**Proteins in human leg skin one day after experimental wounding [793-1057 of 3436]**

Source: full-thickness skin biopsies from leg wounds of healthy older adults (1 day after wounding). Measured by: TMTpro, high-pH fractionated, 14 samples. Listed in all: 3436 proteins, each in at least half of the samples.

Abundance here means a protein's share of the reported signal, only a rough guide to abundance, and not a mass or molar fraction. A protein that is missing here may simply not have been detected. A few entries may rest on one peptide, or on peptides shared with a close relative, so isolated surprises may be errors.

793. CPNE3 Copine-3 [0.027%]
794. GSTM1 Glutathione S-transferase Mu 1 [0.027%]
795. LYPD3 Ly6/PLAUR domain-containing protein 3 [0.027%]
796. APOM Apolipoprotein M [0.027%]
797. RPS2 Small ribosomal subunit protein uS5 [0.027%]
798. ATP5IF1 ATPase inhibitor, mitochondrial [0.026%]
799. CPPED1 Serine/threonine-protein phosphatase CPPED1 [0.026%]
800. RPL4 Large ribosomal subunit protein uL4 [0.026%]
801. TUBB Tubulin beta chain [0.026%]
802. PSMC2 26S proteasome regulatory subunit 7 [0.026%]
803. CD248 Endosialin [0.026%]
804. EPB41L3 Band 4.1-like protein 3 [0.026%]
805. LIMS1 LIM and senescent cell antigen-like-containing domain protein 1 [0.026%]
806. PURA Transcriptional activator protein Pur-alpha [0.026%]
807. PROS1 Vitamin K-dependent protein S [0.026%]
808. NENF Neudesin [0.026%]
809. CFD Complement factor D [0.026%]
810. KANK2 KN motif and ankyrin repeat domain-containing protein 2 [0.026%]
811. BIN1 Myc box-dependent-interacting protein 1 [0.026%]
812. MAPK1 Mitogen-activated protein kinase 1 [0.026%]
813. ERP44 Endoplasmic reticulum resident protein 44 [0.026%]
814. STRAP Serine-threonine kinase receptor-associated protein [0.026%]
815. ATIC Bifunctional purine biosynthesis protein ATIC [0.026%]
816. CTSB Cathepsin B [0.026%]
817. NUDC Nuclear migration protein nudC [0.026%]
818. MTAP S-methyl-5'-thioadenosine phosphorylase [0.026%]
819. HSPB6 Heat shock protein beta-6 [0.025%]
820. UGDH UDP-glucose 6-dehydrogenase [0.025%]
821. NANS N-acetylneuraminate-9-phosphate synthase [0.025%]
822. U2AF2 Splicing factor U2AF 65 kDa subunit [0.025%]
823. MACF1 Microtubule-actin cross-linking factor 1, isoforms 1/2/3/4/5 [0.025%]
824. PRPF19 Pre-mRNA-processing factor 19 [0.025%]
825. NID2 Nidogen-2 [0.025%]
826. YBX1 Y-box-binding protein 1 [0.025%]
827. ESYT1 Extended synaptotagmin-1 [0.025%]
828. CLIP1 CAP-Gly domain-containing linker protein 1 [0.025%]
829. RPS25 Small ribosomal subunit protein eS25 [0.025%]
830. EPB41 Protein 4.1 [0.025%]
831. ILF2 Interleukin enhancer-binding factor 2 [0.025%]
832. PSMD4 26S proteasome non-ATPase regulatory subunit 4 [0.025%]
833. SH3GL1 Endophilin-A2 [0.025%]
834. NAP1L4 Nucleosome assembly protein 1-like 4 [0.025%]
835. PSMB1 Proteasome subunit beta type-1 [0.025%]
836. DYNC1I2 Cytoplasmic dynein 1 intermediate chain 2 [0.025%]
837. LMAN1 Protein ERGIC-53 [0.025%]
838. ADIPOQ Adiponectin [0.025%]
839. HMGN1 Non-histone chromosomal protein HMG-14 [0.025%]
840. COPB1 Coatomer subunit beta [0.025%]
841. SDHB Succinate dehydrogenase [ubiquinone] iron-sulfur subunit, mitochondrial [0.025%]
842. SNRPA U1 small nuclear ribonucleoprotein A [0.025%]
843. CCDC6 Coiled-coil domain-containing protein 6 [0.025%]
844. CXCL14 C-X-C motif chemokine 14 [0.025%]
845. FKBP10 Peptidyl-prolyl cis-trans isomerase FKBP10 [0.025%]
846. IGHV3-30 Immunoglobulin heavy variable 3-30 [0.025%]
847. RPS5 Small ribosomal subunit protein uS7 [0.025%]
848. CD5L CD5 antigen-like [0.025%]
849. NPC2 NPC intracellular cholesterol transporter 2 [0.025%]
850. HEBP1 Heme-binding protein 1 [0.025%]
851. PPA2 Inorganic pyrophosphatase 2, mitochondrial [0.025%]
852. ARPC1A Actin-related protein 2/3 complex subunit 1A [0.025%]
853. PSMB5 Proteasome subunit beta type-5 [0.025%]
854. RPS20 Small ribosomal subunit protein uS10 [0.024%]
855. KLKB1 Plasma kallikrein [0.024%]
856. H3-7 Histone H3-7 [0.024%]
857. UBE2N Ubiquitin-conjugating enzyme E2 N [0.024%]
858. DPP3 Dipeptidyl peptidase 3 [0.024%]
859. DDAH1 N(G),N(G)-dimethylarginine dimethylaminohydrolase 1 [0.024%]
860. PTPA Serine/threonine-protein phosphatase 2A activator [0.024%]
861. CFI Complement factor I [0.024%]
862. ADK Adenosine kinase [0.024%]
863. HUWE1 E3 ubiquitin-protein ligase HUWE1 [0.024%]
864. NAMPT Nicotinamide phosphoribosyltransferase [0.024%]
865. ENAH Protein enabled homolog [0.024%]
866. SQOR Sulfide:quinone oxidoreductase, mitochondrial [0.024%]
867. TGFB1I1 Transforming growth factor beta-1-induced transcript 1 protein [0.024%]
868. PSMB7 Proteasome subunit beta type-7 [0.024%]
869. SWAP70 Switch-associated protein 70 [0.024%]
870. CCAR2 Cell cycle and apoptosis regulator protein 2 [0.024%]
871. SRSF7 Serine/arginine-rich splicing factor 7 [0.024%]
872. AP2B1 AP-2 complex subunit beta [0.024%]
873. SPAG9 C-Jun-amino-terminal kinase-interacting protein 4 [0.024%]
874. NUDT5 ADP-sugar pyrophosphatase [0.024%]
875. BTF3 Transcription factor BTF3 [0.024%]
876. TXNDC12 Thioredoxin domain-containing protein 12 [0.024%]
877. TUBB6 Tubulin beta-6 chain [0.024%]
878. IMUP Immortalization up-regulated protein [0.023%]
879. CTHRC1 Collagen triple helix repeat-containing protein 1 [0.023%]
880. DENR Density-regulated protein [0.023%]
881. APMAP Adipocyte plasma membrane-associated protein [0.023%]
882. CORO1B Coronin-1B [0.023%]
883. VPS35 Vacuolar protein sorting-associated protein 35 [0.023%]
884. SERPINB3 Serpin B3 [0.023%]
885. AP2A1 AP-2 complex subunit alpha-1 [0.023%]
886. CMA1 Chymase [0.023%]
887. ENO2 Gamma-enolase [0.023%]
888. RPL26 Large ribosomal subunit protein uL24 [0.023%]
889. XPO1 Exportin-1 [0.023%]
890. PSMD13 26S proteasome non-ATPase regulatory subunit 13 [0.023%]
891. SRSF2 Serine/arginine-rich splicing factor 2 [0.023%]
892. ARCN1 Coatomer subunit delta [0.023%]
893. UQCRC2 Cytochrome b-c1 complex subunit 2, mitochondrial [0.023%]
894. MACROH2A1 Core histone macro-H2A.1 [0.023%]
895. UCHL1 Ubiquitin carboxyl-terminal hydrolase isozyme L1 [0.023%]
896. ARPC3 Actin-related protein 2/3 complex subunit 3 [0.022%]
897. SUCLG2 Succinate--CoA ligase [GDP-forming] subunit beta, mitochondrial [0.022%]
898. CSRP2 Cysteine and glycine-rich protein 2 [0.022%]
899. VDAC2 Non-selective voltage-gated ion channel VDAC2 [0.022%]
900. DECR1 2,4-dienoyl-CoA reductase [(3E)-enoyl-CoA-producing], mitochondrial [0.022%]
901. FTL Ferritin light chain [0.022%]
902. SPON1 Spondin-1 [0.022%]
903. EFEMP2 EGF-containing fibulin-like extracellular matrix protein 2 [0.022%]
904. SNCA Alpha-synuclein [0.022%]
905. DNAJB1 DnaJ homolog subfamily B member 1 [0.022%]
906. ECH1 Delta(3,5)-Delta(2,4)-dienoyl-CoA isomerase, mitochondrial [0.022%]
907. DNPEP Aspartyl aminopeptidase [0.022%]
908. S100A13 Protein S100-A13 [0.022%]
909. CD36 Platelet glycoprotein 4 [0.022%]
910. USP14 Ubiquitin carboxyl-terminal hydrolase 14 [0.022%]
911. C2 Complement C2 [0.022%]
912. SLURP1 Secreted Ly-6/uPAR-related protein 1 [0.022%]
913. CIRBP Cold-inducible RNA-binding protein [0.022%]
914. HMGN4 High mobility group nucleosome-binding domain-containing protein 4 [0.022%]
915. HYOU1 Hypoxia up-regulated protein 1 [0.022%]
916. PSMC5 26S proteasome regulatory subunit 8 [0.022%]
917. PDCD5 Programmed cell death protein 5 [0.022%]
918. ACLY ATP-citrate synthase [0.022%]
919. UBE2L3 Ubiquitin-conjugating enzyme E2 L3 [0.022%]
920. UGGT1 UDP-glucose:glycoprotein glucosyltransferase 1 [0.022%]
921. ME1 NADP-dependent malic enzyme [0.022%]
922. PHB1 Prohibitin 1 [0.022%]
923. RPL10 Large ribosomal subunit protein uL16 [0.022%]
924. CMPK1 UMP-CMP kinase [0.022%]
925. COX4I1 Cytochrome c oxidase subunit 4 isoform 1, mitochondrial [0.022%]
926. EMILIN1 EMILIN-1 [0.022%]
927. FKBP3 Peptidyl-prolyl cis-trans isomerase FKBP3 [0.022%]
928. DNAJA2 DnaJ homolog subfamily A member 2 [0.022%]
929. CST6 Cystatin-M [0.022%]
930. SPARC SPARC [0.022%]
931. OLA1 Obg-like ATPase 1 [0.022%]
932. RAB5C Ras-related protein Rab-5C [0.022%]
933. TRA2B Transformer-2 protein homolog beta [0.022%]
934. RAB10 Ras-related protein Rab-10 [0.022%]
935. RPL13A Large ribosomal subunit protein uL13 [0.021%]
936. NDUFAB1 Acyl carrier protein, mitochondrial [0.021%]
937. NT5E 5'-nucleotidase [0.021%]
938. HLA-A HLA class I histocompatibility antigen, A alpha chain [0.021%]
939. RPL23 Large ribosomal subunit protein uL14 [0.021%]
940. BLVRA Biliverdin reductase A [0.021%]
941. PEA15 Astrocytic phosphoprotein PEA-15 [0.021%]
942. PSMD9 26S proteasome non-ATPase regulatory subunit 9 [0.021%]
943. APEX1 DNA repair nuclease/redox regulator APEX1 [0.021%]
944. S100A2 Protein S100-A2 [0.021%]
945. CCDC124 Coiled-coil domain-containing protein 124 [0.021%]
946. SNX3 Sorting nexin-3 [0.021%]
947. SUMO2 Small ubiquitin-related modifier 2 [0.021%]
948. PDHA1 Pyruvate dehydrogenase E1 component subunit alpha, somatic form, mitochondrial [0.021%]
949. DNAJC8 DnaJ homolog subfamily C member 8 [0.021%]
950. FHL2 Four and a half LIM domains protein 2 [0.021%]
951. RPL30 Large ribosomal subunit protein eL30 [0.021%]
952. ABHD14B Putative protein-lysine deacylase ABHD14B [0.021%]
953. GAA Lysosomal alpha-glucosidase [0.021%]
954. CAVIN4 Caveolae-associated protein 4 [0.021%]
955. TPD52 Tumor protein D52 [0.021%]
956. RPS11 Small ribosomal subunit protein uS17 [0.021%]
957. EIF2S1 Eukaryotic translation initiation factor 2 subunit 1 [0.021%]
958. TFG Protein TFG [0.021%]
959. LRRFIP1 Leucine-rich repeat flightless-interacting protein 1 [0.021%]
960. SNRNP70 U1 small nuclear ribonucleoprotein 70 kDa [0.021%]
961. RPL11 Large ribosomal subunit protein uL5 [0.021%]
962. VDAC3 Non-selective voltage-gated ion channel VDAC3 [0.021%]
963. ATP5PF ATP synthase peripheral stalk subunit F6, mitochondrial [0.02%]
964. VPS29 Vacuolar protein sorting-associated protein 29 [0.02%]
965. NIBAN1 Protein Niban 1 [0.02%]
966. SERPINB1 Leukocyte elastase inhibitor [0.02%]
967. CSPG4 Chondroitin sulfate proteoglycan 4 [0.02%]
968. TARDBP TAR DNA-binding protein 43 [0.02%]
969. MYO1D Unconventional myosin-Id [0.02%]
970. PFDN6 Prefoldin subunit 6 [0.02%]
971. AP2M1 AP-2 complex subunit mu [0.02%]
972. BCAM Basal cell adhesion molecule [0.02%]
973. UPF1 Regulator of nonsense transcripts 1 [0.02%]
974. SAR1A Small COPII coat GTPase SAR1A [0.02%]
975. AIFM1 Apoptosis-inducing factor 1, mitochondrial [0.02%]
976. LRRC47 Leucine-rich repeat-containing protein 47 [0.02%]
977. ARPC5 Actin-related protein 2/3 complex subunit 5 [0.02%]
978. IGKV2-30 Immunoglobulin kappa variable 2-30 [0.02%]
979. GM2A Ganglioside GM2 activator [0.02%]
980. SNRNP200 U5 small nuclear ribonucleoprotein 200 kDa helicase [0.02%]
981. RPS14 Small ribosomal subunit protein uS11 [0.02%]
982. GRHPR Glyoxylate reductase/hydroxypyruvate reductase [0.02%]
983. ARF3 ADP-ribosylation factor 3 [0.02%]
984. IL1RN Interleukin-1 receptor antagonist protein [0.02%]
985. ATL3 Atlastin-3 [0.02%]
986. HNRNPH2 Heterogeneous nuclear ribonucleoprotein H2 [0.02%]
987. S100A14 Protein S100-A14 [0.02%]
988. UQCRB Cytochrome b-c1 complex subunit 7 [0.02%]
989. CRYZ Quinone oxidoreductase [0.02%]
990. FABP3 Fatty acid-binding protein, heart [0.02%]
991. PALMD Palmdelphin [0.02%]
992. SEPTIN10 Septin-10 [0.02%]
993. ATP5PO ATP synthase peripheral stalk subunit OSCP, mitochondrial [0.02%]
994. DHX15 ATP-dependent RNA helicase DHX15 [0.02%]
995. RAB2A Ras-related protein Rab-2A [0.02%]
996. LAMP1 Lysosome-associated membrane glycoprotein 1 [0.02%]
997. MAOB Amine oxidase [flavin-containing] B [0.02%]
998. SAE1 SUMO-activating enzyme subunit 1 [0.02%]
999. HNMT Histamine N-methyltransferase [0.02%]
1000. LRPAP1 Alpha-2-macroglobulin receptor-associated protein [0.02%]
1001. TMEM43 Transmembrane protein 43 [0.02%]
1002. DDX19B ATP-dependent RNA helicase DDX19B [0.02%]
1003. CAPZA2 F-actin-capping protein subunit alpha-2 [0.019%]
1004. LGALS3BP Galectin-3-binding protein [0.019%]
1005. VARS1 Valine--tRNA ligase [0.019%]
1006. NDRG1 Protein NDRG1 [0.019%]
1007. EIF3H Eukaryotic translation initiation factor 3 subunit H [0.019%]
1008. UBAP2L Ubiquitin-associated protein 2-like [0.019%]
1009. TMEM109 Voltage-gated monoatomic cation channel TMEM109 [0.019%]
1010. HPR Haptoglobin-related protein [0.019%]
1011. GBE1 1,4-alpha-glucan-branching enzyme [0.019%]
1012. PCBD1 Pterin-4-alpha-carbinolamine dehydratase [0.019%]
1013. RPS27 Small ribosomal subunit protein eS27 [0.019%]
1014. PPP2R2A Serine/threonine-protein phosphatase 2A 55 kDa regulatory subunit B alpha isoform [0.019%]
1015. PSME2 Proteasome activator complex subunit 2 [0.019%]
1016. NDUFV2 NADH dehydrogenase [ubiquinone] flavoprotein 2, mitochondrial [0.019%]
1017. RANBP1 Ran-specific GTPase-activating protein [0.019%]
1018. PSMB2 Proteasome subunit beta type-2 [0.019%]
1019. THOP1 Thimet oligopeptidase [0.019%]
1020. SNX1 Sorting nexin-1 [0.019%]
1021. GNG12 Guanine nucleotide-binding protein G(I)/G(S)/G(O) subunit gamma-12 [0.019%]
1022. NHERF1 Na(+)/H(+) exchange regulatory cofactor NHE-RF1 [0.019%]
1023. RPS13 Small ribosomal subunit protein uS15 [0.019%]
1024. PYCARD Apoptosis-associated speck-like protein containing a CARD [0.019%]
1025. EIF2S3 Eukaryotic translation initiation factor 2 subunit 3 [0.019%]
1026. RARS1 Arginine--tRNA ligase, cytoplasmic [0.019%]
1027. ATP2B4 Plasma membrane calcium-transporting ATPase 4 [0.019%]
1028. EIF3G Eukaryotic translation initiation factor 3 subunit G [0.019%]
1029. MTDH Protein LYRIC [0.019%]
1030. ITGB2 Integrin beta-2 [0.019%]
1031. SPRR1B Cornifin-B [0.019%]
1032. FARSB Phenylalanine--tRNA ligase beta subunit [0.019%]
1033. CAPRIN1 Caprin-1 [0.019%]
1034. SEC13 Protein SEC13 homolog [0.019%]
1035. BPGM Bisphosphoglycerate mutase [0.018%]
1036. CAVIN3 Caveolae-associated protein 3 [0.018%]
1037. RPL19 Large ribosomal subunit protein eL19 [0.018%]
1038. YARS1 Tyrosine--tRNA ligase, cytoplasmic [0.018%]
1039. ATP1B3 Sodium/potassium-transporting ATPase subunit beta-3 [0.018%]
1040. PGM3 Phosphoacetylglucosamine mutase [0.018%]
1041. CBR3 Carbonyl reductase [NADPH] 3 [0.018%]
1042. PRPF40A Pre-mRNA-processing factor 40 homolog A [0.018%]
1043. SNRPB Small nuclear ribonucleoprotein-associated proteins B and B' [0.018%]
1044. PCYT1A Choline-phosphate cytidylyltransferase A [0.018%]
1045. KARS1 Lysine--tRNA ligase [0.018%]
1046. PPP1R7 Protein phosphatase 1 regulatory subunit 7 [0.018%]
1047. GGH Gamma-glutamyl hydrolase [0.018%]
1048. SUB1 Activated RNA polymerase II transcriptional coactivator p15 [0.018%]
1049. CD55 Complement decay-accelerating factor [0.018%]
1050. PSMC1 26S proteasome regulatory subunit 4 [0.018%]
1051. HAGH Hydroxyacylglutathione hydrolase, mitochondrial [0.018%]
1052. ITIH3 Inter-alpha-trypsin inhibitor heavy chain H3 [0.018%]
1053. SLK STE20-like serine/threonine-protein kinase [0.018%]
1054. GRB2 Growth factor receptor-bound protein 2 [0.018%]
1055. PARVA Alpha-parvin [0.018%]
1056. ATP5F1D ATP synthase F(1) complex subunit delta, mitochondrial [0.018%]
1057. TSNAX Translin-associated protein X [0.018%]